Protein content of human aqueous humor from cataract surgery patients [1-364 of 1093]

Aqueous humor is the clear fluid in the front chamber of the eye. It is produced by the ciliary body and drains through the trabecular meshwork. Here it was drawn through a small corneal incision at the start of cataract surgery in patients with no other eye disease.

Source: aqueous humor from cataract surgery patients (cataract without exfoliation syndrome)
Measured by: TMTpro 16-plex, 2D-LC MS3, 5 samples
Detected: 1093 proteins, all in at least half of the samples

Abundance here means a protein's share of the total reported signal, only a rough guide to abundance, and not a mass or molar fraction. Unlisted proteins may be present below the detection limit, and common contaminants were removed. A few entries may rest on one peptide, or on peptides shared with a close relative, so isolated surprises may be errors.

ALB: 73%; TF: 5.6%; SERPINA1: 2.8%; APOA1: 1%; TTR: 0.73%; HPX: 0.65%; C3: 0.6%; SERPINF1: 0.56%; IGHG1: 0.56%; PTGDS: 0.5%; GC: 0.48%; CP: 0.46%; AHSG: 0.44%; CFB: 0.42%; IGKC: 0.39%; RBP3: 0.35%; OPTC: 0.28%.
C4A: 0.27%; ORM1: 0.27%; GSN: 0.27%; IGHG2: 0.26%; SERPINC1: 0.26%; A2M: 0.25%; CST3: 0.24%; GPX3: 0.23%; CLU: 0.19%; HP: 0.19%; SERPINA3: 0.17%; A1BG: 0.17%; SERPING1: 0.16%; APOA4: 0.15%; IGHA1: 0.14%; CLSTN1: 0.13%; CTSD: 0.13%.
EFEMP1: 0.12%; PLG: 0.12%; APOH: 0.11%; CFI: 0.11%; ORM2: 0.11%; AZGP1: 0.1%; BTD: 0.094%; APP: 0.087%; PSAP: 0.087%; KNG1: 0.085%; APLP2: 0.084%; AFM: 0.083%; APOE: 0.082%; FBN1: 0.075%; ITIH4: 0.075%; FGA: 0.071%; ENPP2: 0.071%.
CPE: 0.071%; C5: 0.07%; LUM: 0.067%; RBP4: 0.067%; DSP: 0.063%; FRZB: 0.063%; F2: 0.063%; WIF1: 0.063%; CPAMD8: 0.059%; SERPINF2: 0.058%; IGFBP7: 0.057%; HRG: 0.056%; TGFBI: 0.056%; IGFBP6: 0.053%; F5: 0.053%; DKK3: 0.052%; AGT: 0.052%.
FCGBP: 0.052%; APOA2: 0.052%; CFH: 0.051%; AMBP: 0.05%; MYOC: 0.049%; IMPG1: 0.047%; IGHG4: 0.046%; SERPIND1: 0.046%; C9: 0.046%; HSPG2: 0.046%; C2: 0.044%; SPARCL1: 0.044%; SERPINA4: 0.043%; RELN: 0.042%; NPC2: 0.039%; ITIH2: 0.038%; SERPINA7: 0.038%.
SPP1: 0.037%; FAM3C: 0.037%; C7: 0.037%; SCG3: 0.034%; C1S: 0.034%; ENO1: 0.033%; B4GAT1: 0.033%; CPB2: 0.032%; SPON1: 0.032%; FN1: 0.031%; CLEC3B: 0.031%; IGHV3-9: 0.031%; PGLYRP2: 0.031%; IGLC2: 0.031%; CDH2: 0.03%; APOD: 0.03%; FBLN1: 0.03%.
AGRN: 0.03%; C6: 0.03%; ANG: 0.03%; SERPINI1: 0.029%; HBB: 0.029%; B2M: 0.028%; CRTAC1: 0.028%; LRG1: 0.028%; ITIH1: 0.027%; LYZ: 0.027%; FSTL5: 0.027%; FGG: 0.027%; VTN: 0.026%; LRP2: 0.025%; SERPINA5: 0.025%; C1R: 0.025%; NUCB1: 0.024%.
SPOCK2: 0.024%; ECM1: 0.024%; CHI3L1: 0.024%; FSTL1: 0.024%; IGKV3-20: 0.024%; LTBP2: 0.022%; MMP2: 0.022%; CHRDL1: 0.022%; HBA1: 0.022%; MAN1A1: 0.022%; C8B: 0.022%; CALR: 0.022%; ALDH3A1: 0.021%; PROS1: 0.021%; KLKB1: 0.021%; IGHV3-7: 0.021%; NCAM1: 0.021%.
QSOX1: 0.02%; SERPINA6: 0.02%; S100A9: 0.02%; CRYGS: 0.02%; CNTN1: 0.02%; GAPDH: 0.019%; SPARC: 0.019%; JUP: 0.019%; NRXN3: 0.019%; CHGA: 0.018%; TPI1: 0.018%; FGB: 0.018%; PKM: 0.018%; PEBP4: 0.017%; COL18A1: 0.017%; DPP7: 0.017%; RNASE1: 0.017%.
IGLL5: 0.017%; LBP: 0.017%; ITIH5: 0.017%; C8A: 0.017%; LGALS3BP: 0.016%; HABP2: 0.016%; GM2A: 0.016%; IGKV4-1: 0.016%; SEMA7A: 0.016%; APLP1: 0.016%; ATRN: 0.015%; ASAH1: 0.015%; PON1: 0.015%; SPOCK1: 0.015%; PCOLCE: 0.015%; PRELP: 0.015%; TPP1: 0.015%.
IGLV1-51: 0.014%; PLOD1: 0.014%; IGFBP5: 0.014%; TIMP2: 0.014%; F12: 0.014%; CTSB: 0.014%; MFAP4: 0.014%; CLSTN2: 0.013%; PAPPA2: 0.013%; PRG4: 0.013%; NELL2: 0.013%; IGHV6-1: 0.013%; CADM1: 0.013%; IGKV3-11: 0.012%; GAS6: 0.012%; THBS4: 0.012%; RNASET2: 0.012%.
DCN: 0.012%; GGH: 0.012%; IGFBP4: 0.012%; TKT: 0.012%; IGKV2-28: 0.012%; SFRP2: 0.012%; IGHV2-26: 0.012%; SOD1: 0.012%; SDF4: 0.012%; HEXB: 0.011%; C8G: 0.011%; PAM: 0.011%; HEXA: 0.011%; S100A8: 0.011%; RS1: 0.011%; LTF: 0.011%; CHGB: 0.011%.
CFD: 0.011%; PRDX2: 0.011%; ABI3BP: 0.011%; PLTP: 0.011%; COL6A3: 0.011%; CFHR2: 0.011%; NRCAM: 0.011%; OAF: 0.01%; CD14: 0.01%; TIMP1: 0.01%; LRP1: 0.01%; IGHV1-69: 0.0099%; HMCN1: 0.0098%; TIMP3: 0.0098%; PPT1: 0.0097%; PLBD2: 0.0096%; CNDP1: 0.0095%.
IGHG3: 0.0094%; RARRES2: 0.0092%; GNS: 0.0092%; ANGPTL7: 0.0092%; SEMA3A: 0.0091%; CTSL: 0.0091%; BLMH: 0.0091%; IGLV1-47: 0.0091%; ATP6AP1: 0.0089%; CTSF: 0.0089%; VASN: 0.0088%; IGKV1-5: 0.0086%; LTBP3: 0.0085%; TMSB4X: 0.0085%; COL6A1: 0.0085%; LMAN2: 0.0084%; QPCT: 0.0084%.
PLXDC2: 0.0083%; SELL: 0.0083%; CLN5: 0.0083%; KERA: 0.0083%; PGK1: 0.0083%; LCN2: 0.0082%; GSDMA: 0.0082%; SEZ6: 0.0081%; FSTL4: 0.008%; AGA: 0.008%; PAPLN: 0.008%; IGHM: 0.0079%; PI16: 0.0079%; IGKV3D-15: 0.0078%; CHL1: 0.0076%; SEMA3B: 0.0074%; OGN: 0.0074%.
ALDH1A1: 0.0074%; F9: 0.0073%; ATP6AP2: 0.0073%; RTBDN: 0.0072%; SOD3: 0.0071%; GALNT2: 0.0071%; SELENOP: 0.007%; CTSA: 0.0069%; IGLV3-21: 0.0068%; APOC1: 0.0068%; IGFBP2: 0.0068%; HSPA13: 0.0067%; MSLN: 0.0067%; PCSK2: 0.0067%; CD59: 0.0067%; CTSZ: 0.0067%; SIAE: 0.0066%.
UBB: 0.0066%; PEBP1: 0.0066%; IGLV8-61: 0.0065%; AEBP1: 0.0065%; NAGA: 0.0064%; LDHA: 0.0064%; GSTP1: 0.0064%; SCG2: 0.0063%; L1CAM: 0.0063%; IGHV3-15: 0.0062%; ARG1: 0.0062%; IGHV5-10-1: 0.0061%; SHBG: 0.0061%; NQO1: 0.006%; SERPINE3: 0.006%; ALDOA: 0.006%; ANXA2: 0.0059%.
EEF1A1: 0.0059%; PTN: 0.0059%; ITM2B: 0.0059%; PPIA: 0.0058%; HSPA5: 0.0057%; SERPINE2: 0.0057%; ENO2: 0.0057%; GPLD1: 0.0056%; COL1A2: 0.0056%; C1RL: 0.0056%; GOLM1: 0.0056%; PRDX1: 0.0055%; SAA4: 0.0055%; IGHV4-4: 0.0054%; B4GALT1: 0.0054%; IL6ST: 0.0054%; LDHB: 0.0053%.
CUTA: 0.0053%; HYOU1: 0.0053%; PTPRZ1: 0.0053%; F10: 0.0052%; RNASE4: 0.0052%; CRYBB2: 0.0052%; PFN1: 0.0051%; DAG1: 0.0051%; CFL1: 0.0051%; SORCS1: 0.0051%; XYLT1: 0.0051%; MANBA: 0.005%; DSC2: 0.005%; C1QB: 0.005%; CPVL: 0.005%; IGLL1: 0.005%; EPDR1: 0.0049%.
LSAMP: 0.0049%; HTRA1: 0.0049%; IGHV4-28: 0.0049%; APOC3: 0.0049%; CTBS: 0.0048%; PRKCSH: 0.0048%; CAT: 0.0048%; NBL1: 0.0048%; SEMA4B: 0.0048%; NEO1: 0.0048%; CST6: 0.0048%; LGALS3: 0.0047%; PARK7: 0.0047%; CLUL1: 0.0047%; TGFB2: 0.0047%; PLA2G15: 0.0047%; IGHV4-39: 0.0046%.
SLPI: 0.0046%; MAN2A1: 0.0046%; GPI: 0.0046%; NFASC: 0.0046%; COL2A1: 0.0045%; PRCP: 0.0045%; SFRP1: 0.0045%; SCUBE1: 0.0045%; FTL: 0.0045%; HSPB1: 0.0045%; TXN: 0.0045%; SPINK4: 0.0044%; KLK11: 0.0044%; IGFBP3: 0.0044%; IGKV1D-33: 0.0043%; CLSTN3: 0.0043%; CRYGD: 0.0043%.
ASPH: 0.0042%; IGHV3-74: 0.0042%; IGF2: 0.0042%; SEMA3F: 0.0042%; HSPA1A: 0.0042%; CRP: 0.0041%; IGKV1-16: 0.0041%.

As in plasma, albumin and transferrin dominate, followed by serpins, apolipoproteins, complement and immunoglobulins. Proteins largely made within the eye are also prominent: prostaglandin D synthase, PEDF (SERPINF1), opticin and retinol-binding protein 3.